## CG4612 CG4612, isoform A, Drosophila melanogaster [Q9W158]

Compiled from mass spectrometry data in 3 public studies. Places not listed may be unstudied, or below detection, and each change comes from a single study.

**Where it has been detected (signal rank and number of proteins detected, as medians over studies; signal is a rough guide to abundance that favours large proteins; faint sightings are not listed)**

head: #1400 of 5300 (1 study)
S2R+ cells: #2600 of 4200 (1 study)

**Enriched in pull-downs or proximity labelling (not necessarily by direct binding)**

anti-Myc pull-downs from Drosophila S2R+ cells | Myc-Mkrn1 pull-down vs Myc-GFP pull-down | quantified only in Mkrn1 bait (n=3, technical repeats)